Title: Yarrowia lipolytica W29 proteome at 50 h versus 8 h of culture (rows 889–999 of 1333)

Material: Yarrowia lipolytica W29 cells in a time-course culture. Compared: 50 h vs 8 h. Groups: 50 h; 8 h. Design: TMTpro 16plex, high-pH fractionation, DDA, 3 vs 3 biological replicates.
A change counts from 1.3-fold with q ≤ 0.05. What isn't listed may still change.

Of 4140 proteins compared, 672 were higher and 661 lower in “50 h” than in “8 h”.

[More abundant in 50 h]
YOP1 (Note:Similar to YOP1 Protein YOP1 (Yarrowia lipolytica (strain CLIB 122 / E 150))): 1.5x; YALI_ATCC20460_C004880.1 (Note:Similar to ARB_01444 Glucan endo-1,3-beta-D-glucosidase ARB_01444 (Arthroderma benhamiae (strain ATCC MYA-4681 / CBS 112371))): 1.5x; YALI_ATCC20460_B004010.1 (Note:Protein of unknown function): 1.5x; YALI_ATCC20460_E002130.1 (Note:Similar to PHB1 Prohibitin-1 (Colletotrichum higginsianum (strain IMI 349063))): 1.5x; YALI_ATCC20460_D002510.1 (Note:Similar to idh2 Isocitrate dehydrogenase): 1.5x; YALI_ATCC20460_F004560.1 (Note:Similar to SPBC2G5.01 UPF0674 endoplasmic reticulum membrane protein C2G5.01 (Schizosaccharomyces pombe (strain 972 / ATCC 24843))): 1.5x; YALI_ATCC20460_B002050.1 (Note:Protein of unknown function): 1.5x; YALI_ATCC20460_F007560.1 (Note:Protein of unknown function): 1.5x; YALI_ATCC20460_E009860.1 (Note:Similar to SPAC3H5.11 Uncharacterized kinase C3H5.11 (Schizosaccharomyces pombe (strain 972 / ATCC 24843))): 1.5x; YALI_ATCC20460_F012160.1 (Note:Similar to MSB1 Morphogenesis-related protein MSB1 (Saccharomyces cerevisiae (strain ATCC 204508 / S288c))): 1.5x; YALI_ATCC20460_E003510.1 (Note:Protein of unknown function): 1.5x; YALI_ATCC20460_F000880.1 (Note:Similar to MDM1 Structural protein MDM1 (Saccharomyces cerevisiae (strain ATCC 204508 / S288c))): 1.5x; YALI_ATCC20460_C000060.1 (Note:Similar to SPBC1718.04 Uncharacterized acyltransferase C1718.04 (Schizosaccharomyces pombe (strain 972 / ATCC 24843))): 1.5x; YALI_ATCC20460_A004030.1 (Note:Similar to CBC1 Nuclear cap-binding protein complex subunit 1 (Eremothecium gossypii (strain ATCC 10895 / CBS 109.51 / FGSC 9923 / NRRL Y-1056))): 1.5x; YALI_ATCC20460_B007110.2 (Note:Similar to SAC6 Fimbrin (Saccharomyces cerevisiae (strain ATCC 204508 / S288c))): 1.5x; YALI_ATCC20460_E008200.1 (Note:Similar to VPS29 Vacuolar protein sorting-associated protein 29 (Saccharomyces cerevisiae (strain ATCC 204508 / S288c))): 1.5x; YALI_ATCC20460_B003410.1 (Note:Similar to SOD2 Superoxide dismutase): 1.5x.
YALI_ATCC20460_D001680.1 (Note:Similar to ABCD2 ATP-binding cassette sub-family D member 2 (Homo sapiens)): 1.5x; YALI_ATCC20460_E005210.1 (Note:Similar to choC Phosphatidyl-N-methylethanolamine N-methyltransferase (Emericella nidulans (strain FGSC A4 / ATCC 38163 / CBS 112.46 / NRRL 194 / M139))): 1.5x; YALI_ATCC20460_F011720.1 (Note:Similar to ATG18 Autophagy-related protein 18 (Yarrowia lipolytica (strain CLIB 122 / E 150))): 1.5x; YALI_ATCC20460_E005100.1 (Note:Similar to EMP70 Transmembrane 9 superfamily member 1 (Saccharomyces cerevisiae (strain ATCC 204508 / S288c))): 1.5x; RYL1 (Note:Similar to RYL1 Ras-like GTP-binding protein RYL1 (Yarrowia lipolytica (strain CLIB 122 / E 150))): 1.5x; YALI_ATCC20460_D009090.1 (Note:Similar to HSA1 Heat shock protein 70 1 (Pichia angusta)): 1.5x; YALI_ATCC20460_E009140.1 (Note:Similar to opsB Probable aspartic-type endopeptidase opsB (Aspergillus oryzae (strain ATCC 42149 / RIB 40))): 1.5x; YALI_ATCC20460_B001010.1 (Note:Similar to ZRG17 Protein ZRG17 (Saccharomyces cerevisiae (strain ATCC 204508 / S288c))): 1.5x; YALI_ATCC20460_C004190.1 (Note:Protein of unknown function): 1.5x; YALI_ATCC20460_D001140.1 (Note:Similar to ARC19 Actin-related protein 2/3 complex subunit 4 (Saccharomyces cerevisiae (strain ATCC 204508 / S288c))): 1.5x; YALI_ATCC20460_F000780.1 (Note:Similar to PKAR cAMP-dependent protein kinase regulatory subunit (Blastocladiella emersonii)): 1.5x; YALI_ATCC20460_B009000.1 (Note:Similar to ryh1 GTP-binding protein ryh1 (Schizosaccharomyces pombe (strain 972 / ATCC 24843))): 1.5x; YALI_ATCC20460_E003640.1 (Note:Similar to vma13 V-type proton ATPase subunit H (Schizosaccharomyces pombe (strain 972 / ATCC 24843))): 1.5x; YALI_ATCC20460_E014240.1 (Note:Protein of unknown function): 1.5x; YALI_ATCC20460_D001100.1 (Note:Similar to RSE1 Pre-mRNA-splicing factor RSE1 (Yarrowia lipolytica (strain CLIB 122 / E 150))): 1.5x; YALI_ATCC20460_D005890.1 (Note:Similar to YOL107W Transmembrane protein 115 homolog (Saccharomyces cerevisiae (strain ATCC 204508 / S288c))): 1.5x; ATP1 (Note:Similar to ATP1 ATP synthase subunit alpha, mitochondrial (Yarrowia lipolytica (strain CLIB 122 / E 150))): 1.5x.
YALI_ATCC20460_F012140.1 (Note:Similar to TIM23 Mitochondrial import inner membrane translocase subunit TIM23 (Saccharomyces cerevisiae (strain ATCC 204508 / S288c))): 1.5x; YALI_ATCC20460_F008730.1: 1.5x; YALI_ATCC20460_F011040.1 (Note:Similar to CTP1 Tricarboxylate transport protein (Saccharomyces cerevisiae (strain ATCC 204508 / S288c))): 1.5x; YALI_ATCC20460_F008330.1 (Note:Similar to YSC84 Protein YSC84 (Saccharomyces cerevisiae (strain ATCC 204508 / S288c))): 1.5x; ALG11 (Note:Similar to ALG11 GDP-Man:Man(3)GlcNAc(2)-PP-Dol alpha-1,2-mannosyltransferase (Yarrowia lipolytica (strain CLIB 122 / E 150))): 1.5x; YALI_ATCC20460_C002740.1 (Note:Similar to PHO1 Acid phosphatase PHO1 (Komagataella pastoris)): 1.5x; YALI_ATCC20460_C001050.1: 1.5x; YALI_ATCC20460_E005230.1 (Note:Similar to Zng1 Zinc-regulated GTPase metalloprotein activator 1 (Rattus norvegicus)): 1.5x; YPI1 (Note:Similar to YPI1 Type 1 phosphatases regulator YPI1 (Yarrowia lipolytica (strain CLIB 122 / E 150))): 1.5x; YALI_ATCC20460_A005430.1 (Note:Protein of unknown function): 1.5x; YALI_ATCC20460_F005000.1 (Note:Protein of unknown function): 1.5x; YALI_ATCC20460_E002300.1 (Note:Similar to IDH1 Isocitrate dehydrogenase): 1.5x; YALI_ATCC20460_F007630.1 (Note:Protein of unknown function): 1.5x; YALI_ATCC20460_B005630.1 (Note:Similar to BGL1 Beta-glucosidase 1 (Saccharomycopsis fibuligera)): 1.5x; YALI_ATCC20460_D007740.1 (Note:Similar to YALI0B16192g Probable NADP-dependent mannitol dehydrogenase (Yarrowia lipolytica (strain CLIB 122 / E 150))): 1.5x; YALI_ATCC20460_D007060.1 (Note:Similar to MNS1 Mannosyl-oligosaccharide 1,2-alpha-mannosidase (Candida albicans)): 1.5x; YALI_ATCC20460_E002600.1 (Note:Similar to HVA22B HVA22-like protein b (Arabidopsis thaliana)): 1.5x.
YALI_ATCC20460_B000400.1 (Note:Similar to SPCC1450.12 PX domain-containing protein C1450.12 (Schizosaccharomyces pombe (strain 972 / ATCC 24843))): 1.5x; YALI_ATCC20460_F000050.1 (Note:Similar to ZRC1 Vacuolar zinc transporter ZRC1 (Saccharomyces cerevisiae (strain ATCC 204508 / S288c))): 1.5x; YALI_ATCC20460_B007150.1 (Note:Protein of unknown function): 1.5x; YALI_ATCC20460_F006080.1 (Note:Similar to EIS1 Eisosome protein 1 (Candida glabrata (strain ATCC 2001 / BCRC 20586 / JCM 3761 / NBRC 0622 / NRRL Y-65 / CBS 138))): 1.5x.

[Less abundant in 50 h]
YALI_ATCC20460_C006580.1 (Note:Protein of unknown function): 1.5x; YALI_ATCC20460_B003150.1 (Note:Similar to SUP35 Eukaryotic peptide chain release factor GTP-binding subunit (Candida maltosa)): 1.5x; YALI_ATCC20460_F005450.1 (Note:Similar to MRP4 Small ribosomal subunit protein uS2m (Saccharomyces cerevisiae (strain ATCC 204508 / S288c))): 1.5x; YALI_ATCC20460_B007160.1 (Note:Similar to mrpl8 Large ribosomal subunit protein bL17m (Schizosaccharomyces pombe (strain 972 / ATCC 24843))): 1.5x; YALI_ATCC20460_D002920.1 (Note:Protein of unknown function): 1.5x; YALI_ATCC20460_F002750.1 (Note:Similar to PRE8 Proteasome subunit alpha type-2 (Saccharomyces cerevisiae (strain ATCC 204508 / S288c))): 1.5x; YALI_ATCC20460_C001900.1 (Note:Protein of unknown function): 1.5x; YALI_ATCC20460_B003490.1 (Note:Similar to SPBC25H2.15 Probable 20S rRNA accumulation protein 4 (Schizosaccharomyces pombe (strain 972 / ATCC 24843))): 1.5x; YALI_ATCC20460_E012870.1 (Note:Protein of unknown function): 1.5x; YALI_ATCC20460_F012590.1 (Note:Similar to lsm7 U6 snRNA-associated Sm-like protein LSm7 (Schizosaccharomyces pombe (strain 972 / ATCC 24843))): 1.5x; YALI_ATCC20460_B008230.1 (Note:Similar to ICP55 Intermediate cleaving peptidase 55 (Saccharomyces cerevisiae (strain ATCC 204508 / S288c))): 1.5x; YALI_ATCC20460_B000390.1 (Note:Similar to tif211 Eukaryotic translation initiation factor 2 subunit alpha (Schizosaccharomyces pombe (strain 972 / ATCC 24843))): 1.5x; YALI_ATCC20460_F002380.1 (Note:Similar to RPL21B Large ribosomal subunit protein eL21B (Saccharomyces cerevisiae (strain ATCC 204508 / S288c))): 1.5x; YALI_ATCC20460_C004990.1 (Note:Similar to erp38 Protein disulfide-isomerase erp38 (Neurospora crassa (strain ATCC 24698 / 74-OR23-1A / CBS 708.71 / DSM 1257 / FGSC 987))): 1.5x; YALI_ATCC20460_E009720.1 (Note:Similar to RPS3 Small ribosomal subunit protein uS3 (Saccharomyces cerevisiae (strain ATCC 204508 / S288c))): 1.5x; YALI_ATCC20460_E010440.1 (Note:Similar to NMA1 Nicotinamide/nicotinic acid mononucleotide adenylyltransferase 1 (Saccharomyces cerevisiae (strain ATCC 204508 / S288c))): 1.5x; YALI_ATCC20460_E010120.1 (Note:Similar to CDC60 Leucine--tRNA ligase, cytoplasmic (Saccharomyces cerevisiae (strain ATCC 204508 / S288c))): 1.5x; YALI_ATCC20460_F000830.1 (Note:Similar to SKT5 Chitin synthase regulator SKT5 (Saccharomyces cerevisiae (strain ATCC 204508 / S288c))): 1.5x; YALI_ATCC20460_B004560.1 (Note:Similar to SPCC126.12 Protein NIF3 homolog (Schizosaccharomyces pombe (strain 972 / ATCC 24843))): 1.5x; YALI_ATCC20460_C006480.1 (Note:Similar to sed5 Integral membrane protein sed5 (Schizosaccharomyces pombe (strain 972 / ATCC 24843))): 1.5x; YALI_ATCC20460_F005960.1 (Note:Similar to SPCC1827.05c Uncharacterized RNA-binding protein C1827.05c (Schizosaccharomyces pombe (strain 972 / ATCC 24843))): 1.5x.
YALI_ATCC20460_B006720.1 (Note:Similar to RSM26 Small ribosomal subunit protein mS42 (Saccharomyces cerevisiae (strain ATCC 204508 / S288c))): 1.5x; YALI_ATCC20460_E003630.1 (Note:Similar to PET123 Small ribosomal subunit protein mS26 (Saccharomyces cerevisiae (strain ATCC 204508 / S288c))): 1.5x; YALI_ATCC20460_F007060.1 (Note:Protein of unknown function): 1.5x; YALI_ATCC20460_A000100.1 (Note:Similar to RBG1 Ribosome-interacting GTPase 1 (Saccharomyces cerevisiae (strain ATCC 204508 / S288c))): 1.5x; LSM5 (Note:Similar to lsm5 U6 snRNA-associated Sm-like protein LSm5 (Schizosaccharomyces pombe (strain 972 / ATCC 24843))): 1.5x; YALI_ATCC20460_D010100.1: 1.5x; YALI_ATCC20460_B001230.1 (Note:Similar to FAHD2A Oxaloacetate tautomerase FAHD2A, mitochondrial (Bos taurus)): 1.5x; GTF1 (Note:Similar to GTF1 Glutamyl-tRNA(Gln) amidotransferase subunit F, mitochondrial (Yarrowia lipolytica (strain CLIB 122 / E 150))): 1.5x; YALI_ATCC20460_D006650.1 (Note:Similar to FRS2 Phenylalanine--tRNA ligase alpha subunit (Saccharomyces cerevisiae (strain ATCC 204508 / S288c))): 1.5x; YALI_ATCC20460_B003210.1 (Note:Protein of unknown function): 1.5x; YALI_ATCC20460_D002640.1 (Note:Similar to SPAC227.10 Probable prefoldin subunit 2 (Schizosaccharomyces pombe (strain 972 / ATCC 24843))): 1.5x; SRB7 (Note:Similar to SRB7 Mediator of RNA polymerase II transcription subunit 21 (Yarrowia lipolytica (strain CLIB 122 / E 150))): 1.5x; YALI_ATCC20460_F011480.1 (Note:Similar to SEC2 Rab guanine nucleotide exchange factor SEC2 (Saccharomyces cerevisiae (strain ATCC 204508 / S288c))): 1.5x; YALI_ATCC20460_A005260.1 (Note:Similar to TMA20 Translation machinery-associated protein 20 (Saccharomyces cerevisiae (strain ATCC 204508 / S288c))): 1.5x; YALI_ATCC20460_D008770.1 (Note:Similar to IMH3 Inosine-5'-monophosphate dehydrogenase (Candida albicans (strain SC5314 / ATCC MYA-2876))): 1.5x; YALI_ATCC20460_B005780.1 (Note:Similar to APE2 Aminopeptidase 2, mitochondrial (Saccharomyces cerevisiae (strain ATCC 204508 / S288c))): 1.5x; LYS1 (Note:Similar to LYS1 Homocitrate synthase, mitochondrial (Yarrowia lipolytica (strain CLIB 122 / E 150))): 1.5x; YALI_ATCC20460_A000350.1 (Note:Similar to YND1 Golgi apyrase (Saccharomyces cerevisiae (strain ATCC 204508 / S288c))): 1.5x; YALI_ATCC20460_A000910.1 (Note:Similar to fol1 Folic acid synthesis protein fol1 (Pneumocystis carinii)): 1.5x; YALI_ATCC20460_F002570.1 (Note:Similar to acu-5 Acetyl-coenzyme A synthetase (Neurospora crassa (strain ATCC 24698 / 74-OR23-1A / CBS 708.71 / DSM 1257 / FGSC 987))): 1.5x; YALI_ATCC20460_C001820.1 (Note:Similar to tif471 Eukaryotic translation initiation factor 4 gamma (Schizosaccharomyces pombe (strain 972 / ATCC 24843))): 1.5x.
YALI_ATCC20460_D001950.1 (Note:Protein of unknown function): 1.5x; SEC65 (Note:Similar to SEC65 Signal recognition particle SEC65 subunit (Yarrowia lipolytica (strain CLIB 122 / E 150))): 1.5x; YALI_ATCC20460_D003770.1 (Note:Similar to RPT5 26S proteasome regulatory subunit 6A (Saccharomyces cerevisiae (strain ATCC 204508 / S288c))): 1.5x; MGF1 (Note:Similar to StuA Cell pattern formation-associated protein StuA (Gibberella moniliformis (strain M3125 / FGSC 7600))): 1.5x; YALI_ATCC20460_E005500.1 (Note:Similar to mpd2 GYF domain-containing protein mpd2 (Schizosaccharomyces pombe (strain 972 / ATCC 24843))): 1.5x; YALI_ATCC20460_E013020.1 (Note:Similar to ndufb7 NADH dehydrogenase [ubiquinone] 1 beta subcomplex subunit 7 (Dictyostelium discoideum)): 1.5x; YALI_ATCC20460_C007270.1 (Note:Similar to cut3 Structural maintenance of chromosomes protein 4 (Schizosaccharomyces pombe (strain 972 / ATCC 24843))): 1.5x; YALI_ATCC20460_E004180.1 (Note:Similar to Rsl1d1 Ribosomal L1 domain-containing protein 1 (Mus musculus)): 1.5x; MCA1 (Note:Similar to MCA1 Metacaspase-1 (Yarrowia lipolytica (strain CLIB 122 / E 150))): 1.5x; ALA1 (Note:Similar to ALA1 Alanine--tRNA ligase (Candida albicans (strain SC5314 / ATCC MYA-2876))): 1.5x; PAT1 (Note:Similar to PAT1 Acetyl-CoA acetyltransferase (Yarrowia lipolytica (strain CLIB 122 / E 150))): 1.5x; YALI_ATCC20460_A002360.1 (Note:Protein of unknown function): 1.5x; YALI_ATCC20460_F000200.1 (Note:Similar to glpK Glycerol kinase (Brucella anthropi (strain ATCC 49188 / DSM 6882 / CCUG 24695 / JCM 21032 / LMG 3331 / NBRC 15819 / NCTC 12168 / Alc 37))): 1.5x; YALI_ATCC20460_B006640.1 (Note:Similar to YBR242W 5'-deoxynucleotidase YBR242W (Saccharomyces cerevisiae (strain ATCC 204508 / S288c))): 1.5x.